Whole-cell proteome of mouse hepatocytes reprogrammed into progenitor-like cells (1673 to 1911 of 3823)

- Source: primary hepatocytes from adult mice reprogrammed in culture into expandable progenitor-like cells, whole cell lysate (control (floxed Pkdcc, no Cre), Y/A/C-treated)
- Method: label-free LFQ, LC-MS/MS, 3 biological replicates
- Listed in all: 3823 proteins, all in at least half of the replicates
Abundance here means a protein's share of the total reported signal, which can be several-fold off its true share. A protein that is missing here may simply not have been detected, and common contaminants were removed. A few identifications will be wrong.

rank	symbol	protein name	share (ppm)	found in
1673	Sephs1	Selenide, water dikinase 1	62	3/3
1674	Gng5	Guanine nucleotide-binding protein G(I)/G(S)/G(O) subunit gamma-5	62	3/3
1675	Comtd1	Catechol O-methyltransferase domain-containing protein 1	62	3/3
1676	Adss2	Adenylosuccinate synthetase isozyme 2	62	3/3
1677	Tmlhe	Trimethyllysine dioxygenase, mitochondrial	62	3/3
1678	Bola1	BolA-like protein 1	62	3/3
1679	Pcyt1a	Choline-phosphate cytidylyltransferase A	62	3/3
1680	Mcts1	Malignant T-cell-amplified sequence 1	62	3/3
1681	Washc5	WASH complex subunit 5	62	3/3
1682	Adam17	Disintegrin and metalloproteinase domain-containing protein 17	62	3/3
1683	Akr1c6	Estradiol 17 beta-dehydrogenase 5	62	3/3
1684	Sar1b	Small COPII coat GTPase SAR1B	62	3/3
1685	Snrpb2	U2 small nuclear ribonucleoprotein B''	62	3/3
1686	Stoml2	Stomatin-like protein 2, mitochondrial	62	3/3
1687	Mpc1	Mitochondrial pyruvate carrier 1	61	3/3
1688	Serpinh1	Serpin H1	61	3/3
1689	Htra2	Serine protease HTRA2, mitochondrial	61	3/3
1690	Nudt2	Bis(5'-nucleosyl)-tetraphosphatase [asymmetrical]	61	3/3
1691	Mta2	Metastasis-associated protein MTA2	61	3/3
1692	Vta1	Vacuolar protein sorting-associated protein VTA1 homolog	61	3/3
1693	Trnt1	CCA tRNA nucleotidyltransferase 1, mitochondrial	61	3/3
1694	Rexo2	Oligoribonuclease, mitochondrial	61	3/3
1695	Arsg	Arylsulfatase G	61	3/3
1696	Oxsr1	Serine/threonine-protein kinase OSR1	61	3/3
1697	Asph	Aspartyl/asparaginyl beta-hydroxylase	61	3/3
1698	Ppp6c	Serine/threonine-protein phosphatase 6 catalytic subunit	61	3/3
1699	Hspa13	Heat shock 70 kDa protein 13	60	3/3
1700	Itpr3	Inositol 1,4,5-trisphosphate-gated calcium channel ITPR3	60	3/3
1701	Phldb2	Pleckstrin homology-like domain family B member 2	60	3/3
1702	Snrpd1	Small nuclear ribonucleoprotein Sm D1	60	3/3
1703	Purb	Transcriptional regulator protein Pur-beta	60	3/3
1704	Dcaf8	DDB1- and CUL4-associated factor 8	60	3/3
1705	Naa50	N-alpha-acetyltransferase 50	60	3/3
1706	Sqstm1	Sequestosome-1	60	3/3
1707	Mtx1	Metaxin-1	60	3/3
1708	Mrps34	Small ribosomal subunit protein mS34	60	3/3
1709	Pspc1	Paraspeckle component 1	59	3/3
1710	Cpox	Oxygen-dependent coproporphyrinogen-III oxidase, mitochondrial	59	3/3
1711	Shc1	SHC-transforming protein 1	59	3/3
1712	Lrrfip2	Leucine-rich repeat flightless-interacting protein 2	59	3/3
1713	Rbbp9	Serine hydrolase RBBP9	59	3/3
1714	Pon2	Serum paraoxonase/arylesterase 2	59	3/3
1715	Acsf3	Malonate--CoA ligase ACSF3, mitochondrial	59	3/3
1716	Ppil1	Peptidyl-prolyl cis-trans isomerase-like 1	59	3/3
1717	Pla1a	Phospholipase A1 member A	59	3/3
1718	Prkra	Interferon-inducible double-stranded RNA-dependent protein kinase activator A	59	3/3
1719	Rdh11	Retinol dehydrogenase 11	59	3/3
1720	Jpt1	Jupiter microtubule associated homolog 1	59	3/3
1721	Csnk2a2	Casein kinase II subunit alpha'	58	3/3
1722	Stk24	Serine/threonine-protein kinase 24	58	3/3
1723	Ddx19a	ATP-dependent RNA helicase DDX19A	58	3/3
1724	Nedd4l	E3 ubiquitin-protein ligase NEDD4-like	58	3/3
1725	Nup98	Nuclear pore complex protein Nup98-Nup96	58	3/3
1726	Ndufb10	NADH dehydrogenase [ubiquinone] 1 beta subcomplex subunit 10	58	3/3
1727	Cyp39a1	24-hydroxycholesterol 7-alpha-hydroxylase	58	3/3
1728	Bag6	Large proline-rich protein BAG6	58	3/3
1729	Sdf2	Stromal cell-derived factor 2	58	3/3
1730	Edc4	Enhancer of mRNA-decapping protein 4	58	3/3
1731	Metap1	Methionine aminopeptidase 1	58	3/3
1732	Ppp5c	Serine/threonine-protein phosphatase 5	58	3/3
1733	Prpsap1	Phosphoribosyl pyrophosphate synthase-associated protein 1	58	3/3
1734	Vac14	Protein VAC14 homolog	58	3/3
1735	Aimp2	Aminoacyl tRNA synthase complex-interacting multifunctional protein 2	57	3/3
1736	Tra2b	Transformer-2 protein homolog beta	57	3/3
1737	Atp6v1f	V-type proton ATPase subunit F	57	3/3
1738	Dhodh	Dihydroorotate dehydrogenase (quinone), mitochondrial	57	3/3
1739	Dnajc5	DnaJ homolog subfamily C member 5	57	3/3
1740	Ppm1g	Protein phosphatase 1G	57	3/3
1741	B2m	Beta-2-microglobulin	57	2/3
1742	Prkar1a	cAMP-dependent protein kinase type I-alpha regulatory subunit	57	3/3
1743	Eif4a2	Eukaryotic initiation factor 4A-II	57	3/3
1744	Nmt2	Glycylpeptide N-tetradecanoyltransferase 2	57	3/3
1745	Spg21	Maspardin	57	3/3
1746	Bag1	BAG family molecular chaperone regulator 1	57	3/3
1747	Cdc42ep1	Cdc42 effector protein 1	57	3/3
1748	Mrpl45	Large ribosomal subunit protein mL45	57	3/3
1749	Mrpl15	Large ribosomal subunit protein uL15m	57	3/3
1750	Ccn2	CCN family member 2	57	3/3
1751	Magt1	Dolichyl-diphosphooligosaccharide--protein glycosyltransferase subunit MAGT1	56	3/3
1752	Vps26b	Vacuolar protein sorting-associated protein 26B	56	3/3
1753	Ddi2	Protein DDI1 homolog 2	56	3/3
1754	Mrpl39	Large ribosomal subunit protein mL39	56	3/3
1755	Scly	Selenocysteine lyase	56	3/3
1756	Myl1/Myl3	Myosin light chain 1/3, skeletal muscle isoform	56	3/3
1757	Smc3	Structural maintenance of chromosomes protein 3	56	3/3
1758	Fam98b	Protein FAM98B	56	3/3
1759	Lyrm4	LYR motif-containing protein 4	56	3/3
1760	Psmb8	Proteasome subunit beta type-8	56	3/3
1761	Sf3a2	Splicing factor 3A subunit 2	56	3/3
1762	Lrrc47	Leucine-rich repeat-containing protein 47	56	3/3
1763	Slc25a22	Mitochondrial glutamate carrier 1	56	3/3
1764	Gsn	Gelsolin	56	3/3
1765	Esyt2	Extended synaptotagmin-2	56	3/3
1766	Srp54	Signal recognition particle subunit SRP54	56	3/3
1767	Ostf1	Osteoclast-stimulating factor 1	55	3/3
1768	Ptprk	Receptor-type tyrosine-protein phosphatase kappa	55	3/3
1769	Ccz1	Vacuolar fusion protein CCZ1 homolog	55	3/3
1770	Sdr39u1	Epimerase family protein SDR39U1	55	3/3
1771	Ppif	Peptidyl-prolyl cis-trans isomerase F, mitochondrial	55	3/3
1772	Ube3a	Ubiquitin-protein ligase E3A	55	3/3
1773	Hspb8	Heat shock protein beta-8	55	3/3
1774	Sdf4	45 kDa calcium-binding protein	55	3/3
1775	Cstf2	Cleavage stimulation factor subunit 2	55	3/3
1776	Dlg1	Disks large homolog 1	55	3/3
1777	Mrps6	Small ribosomal subunit protein bS6m	55	3/3
1778	Dhtkd1	2-oxoadipate dehydrogenase complex component E1	55	3/3
1779	Echdc3	Enoyl-CoA hydratase domain-containing protein 3, mitochondrial	55	3/3
1780	Gmppb	Mannose-1-phosphate guanylyltransferase catalytic subunit beta	55	3/3
1781	Pnkp	Bifunctional polynucleotide phosphatase/kinase	55	3/3
1782	Ctsh	Pro-cathepsin H	55	3/3
1783	Col18a1	Collagen alpha-1(XVIII) chain	54	3/3
1784	Vamp8	Vesicle-associated membrane protein 8	54	3/3
1785	Nhlrc2	NHL repeat-containing protein 2	54	3/3
1786	Rbm8a	RNA-binding protein 8A	54	3/3
1787	Psmd9	26S proteasome non-ATPase regulatory subunit 9	54	3/3
1788	Sh3bgrl3	SH3 domain-binding glutamic acid-rich-like protein 3	54	3/3
1789	Mecp2	Methyl-CpG-binding protein 2	54	3/3
1790	Csad	Cysteine sulfinic acid decarboxylase	54	3/3
1791	Abcd3	ATP-binding cassette sub-family D member 3	54	3/3
1792	Anxa1	Annexin A1	54	3/3
1793	Arl1	ADP-ribosylation factor-like protein 1	54	3/3
1794	Naa11	N-alpha-acetyltransferase 11	54	3/3
1795	Fam50a	Protein FAM50A	54	3/3
1796	Abhd11	sn-1-specific diacylglycerol lipase ABHD11	54	3/3
1797	Ttc38	Tetratricopeptide repeat protein 38	54	3/3
1798	Rmdn1	Regulator of microtubule dynamics protein 1	53	3/3
1799	Nup107	Nuclear pore complex protein Nup107	53	3/3
1800	Cox7a2	Cytochrome c oxidase subunit 7A2, mitochondrial	53	3/3
1801	H2-Q8	H-2 class I histocompatibility antigen, Q8 alpha chain	53	2/3
1802	Pdia5	Protein disulfide-isomerase A5	53	3/3
1803	Dnajc8	DnaJ homolog subfamily C member 8	53	3/3
1804	Pbdc1	Protein PBDC1	53	3/3
1805	Ccdc25	Coiled-coil domain-containing protein 25	53	3/3
1806	Pfdn5	Prefoldin subunit 5	53	3/3
1807	Jpt2	Jupiter microtubule associated homolog 2	53	3/3
1808	Lsm4	U6 snRNA-associated Sm-like protein LSm4	53	3/3
1809	Dnajc11	DnaJ homolog subfamily C member 11	53	3/3
1810	Ist1	IST1 homolog	53	3/3
1811	Srp9	Signal recognition particle 9 kDa protein	53	3/3
1812	Marcksl1	MARCKS-related protein	52	3/3
1813	Hnrnpr	Heterogeneous nuclear ribonucleoprotein Q	52	3/3
1814	Sec24d	SEC24 homolog D, COPII coat complex component	52	3/3
1815	Myh14	Myosin-14	52	3/3
1816	Lamtor2	Ragulator complex protein LAMTOR2	52	3/3
1817	Dcxr	L-xylulose reductase	52	3/3
1818	Lamb2	Laminin subunit beta-2	52	3/3
1819	Ndufs8	NADH dehydrogenase [ubiquinone] iron-sulfur protein 8, mitochondrial	52	3/3
1820	Cobll1	Cordon-bleu protein-like 1	52	3/3
1821	Tfrc	Transferrin receptor protein 1	52	3/3
1822	Tmem33	Transmembrane protein 33	52	3/3
1823	Stxbp2	Syntaxin-binding protein 2	52	3/3
1824	Dtymk	Thymidylate kinase	52	3/3
1825	Cltb	Clathrin light chain B	51	3/3
1826	Cops7a	COP9 signalosome complex subunit 7a	51	3/3
1827	Apmap	Adipocyte plasma membrane-associated protein	51	3/3
1828	Mtor	Serine/threonine-protein kinase mTOR	51	3/3
1829	Xrcc6	X-ray repair cross-complementing protein 6	51	3/3
1830	Anxa8	Annexin A8	51	3/3
1831	Ehd4	EH domain-containing protein 4	51	3/3
1832	Dnaja3	DnaJ homolog subfamily A member 3, mitochondrial	51	3/3
1833	Pea15	Astrocytic phosphoprotein PEA-15	51	3/3
1834	Ampd2	AMP deaminase 2	51	3/3
1835	Polr2b	DNA-directed RNA polymerase II subunit RPB2	51	3/3
1836	Slc6a6	Sodium- and chloride-dependent taurine transporter	51	3/3
1837	Dcakd	Dephospho-CoA kinase domain-containing protein	50	3/3
1838	Atp6v1d	V-type proton ATPase subunit D	50	3/3
1839	Casp8	Caspase-8	50	3/3
1840	Prpf4	U4/U6 small nuclear ribonucleoprotein Prp4	50	3/3
1841	Ppme1	Protein phosphatase methylesterase 1	50	3/3
1842	Aip	AH receptor-interacting protein	50	3/3
1843	Ubxn1	UBX domain-containing protein 1	50	3/3
1844	Aldh16a1	Aldehyde dehydrogenase family 16 member A1	50	3/3
1845	Strn3	Striatin-3	50	3/3
1846	Tom1	Target of Myb1 membrane trafficking protein	50	3/3
1847	Gar1	H/ACA ribonucleoprotein complex subunit 1	50	3/3
1848	Actl6a	Actin-like protein 6A	50	3/3
1849	Ube2z	Ubiquitin-conjugating enzyme E2 Z	50	3/3
1850	Coa7	Cytochrome c oxidase assembly factor 7	50	3/3
1851	Ero1a	ERO1-like protein alpha	50	3/3
1852	Npepl1	Probable aminopeptidase NPEPL1	50	3/3
1853	Mapre3	Microtubule-associated protein RP/EB family member 3	50	3/3
1854	Ythdf3	YTH domain-containing family protein 3	50	3/3
1855	Nudcd2	NudC domain-containing protein 2	50	3/3
1856	Hdhd3	Haloacid dehalogenase-like hydrolase domain-containing protein 3	49	3/3
1857	Rela	Transcription factor p65	49	3/3
1858	Paip1	Polyadenylate-binding protein-interacting protein 1	49	3/3
1859	Sdsl	Serine dehydratase-like	49	3/3
1860	Man2a1	Alpha-mannosidase 2	49	3/3
1861	Urod	Uroporphyrinogen decarboxylase	49	3/3
1862	Acad10	Acyl-CoA dehydrogenase family member 10	49	3/3
1863	Tollip	Toll-interacting protein	49	3/3
1864	Pfdn1	Prefoldin subunit 1	49	3/3
1865	Cd151	CD151 antigen	49	3/3
1866	Ephx2	Bifunctional epoxide hydrolase 2	49	3/3
1867	Ago2	Protein argonaute-2	49	3/3
1868	Tbcb	Tubulin-folding cofactor B	48	3/3
1869	Ap3m1	AP-3 complex subunit mu-1	48	3/3
1870	Timm10	Mitochondrial import inner membrane translocase subunit Tim10	48	3/3
1871	Dcun1d1	DCN1-like protein 1	48	3/3
1872	Isoc1	Isochorismatase domain-containing protein 1	48	3/3
1873	Rrm1	Ribonucleoside-diphosphate reductase large subunit	48	3/3
1874	Emc2	ER membrane protein complex subunit 2	48	3/3
1875	Aldoc	Fructose-bisphosphate aldolase C	48	3/3
1876	Ncstn	Nicastrin	48	3/3
1877	Tm9sf2	Transmembrane 9 superfamily member 2	48	3/3
1878	Rbm47	RNA-binding protein 47	48	3/3
1879	Atp13a1	Endoplasmic reticulum transmembrane helix translocase	48	3/3
1880	Slc25a10	Mitochondrial dicarboxylate carrier	48	3/3
1881	Lsm7	U6 snRNA-associated Sm-like protein LSm7	48	3/3
1882	Ndufa12	NADH dehydrogenase [ubiquinone] 1 alpha subcomplex subunit 12	48	3/3
1883	Ncbp1	Nuclear cap-binding protein subunit 1	48	3/3
1884	Chchd5	Coiled-coil-helix-coiled-coil-helix domain-containing protein 5	48	3/3
1885	Echdc1	Ethylmalonyl-CoA decarboxylase	48	3/3
1886	Fam3c	Protein FAM3C	47	3/3
1887	Drg1	Developmentally-regulated GTP-binding protein 1	47	3/3
1888	Mrps7	Small ribosomal subunit protein uS7m	47	3/3
1889	Cdipt	CDP-diacylglycerol--inositol 3-phosphatidyltransferase	47	3/3
1890	Rps27	Small ribosomal subunit protein eS27	47	3/3
1891	Anp32e	Acidic leucine-rich nuclear phosphoprotein 32 family member E	47	3/3
1892	Smarca5	SWI/SNF-related matrix-associated actin-dependent regulator of chromatin subfamily A member 5	47	3/3
1893	Mrps23	Small ribosomal subunit protein mS23	47	3/3
1894	Ndufa9	NADH dehydrogenase [ubiquinone] 1 alpha subcomplex subunit 9, mitochondrial	47	3/3
1895	Flot2	Flotillin-2	47	3/3
1896	Arpp19	cAMP-regulated phosphoprotein 19	47	3/3
1897	Hdac1	Histone deacetylase 1	47	3/3
1898	Nfkb2	Nuclear factor NF-kappa-B p100 subunit	47	3/3
1899	Fkbp8	Peptidyl-prolyl cis-trans isomerase FKBP8	47	3/3
1900	Pecr	Peroxisomal trans-2-enoyl-CoA reductase	47	3/3
1901	Rpl22l1	Ribosomal protein eL22-like 1	46	3/3
1902	Ppm1a	Protein phosphatase 1A	46	3/3
1903	Pfdn6	Prefoldin subunit 6	46	3/3
1904	Glrx5	Glutaredoxin-related protein 5, mitochondrial	46	3/3
1905	Coq6	Ubiquinone biosynthesis monooxygenase COQ6, mitochondrial	46	3/3
1906	Strn	Striatin	46	3/3
1907	Mtdh	Protein LYRIC	46	3/3
1908	Nup160	Nuclear pore complex protein Nup160	46	3/3
1909	Ndufb9	NADH dehydrogenase [ubiquinone] 1 beta subcomplex subunit 9	46	3/3
1910	Uprt	Uracil phosphoribosyltransferase homolog	46	3/3
1911	Sephs2	Selenide, water dikinase 2	46	3/3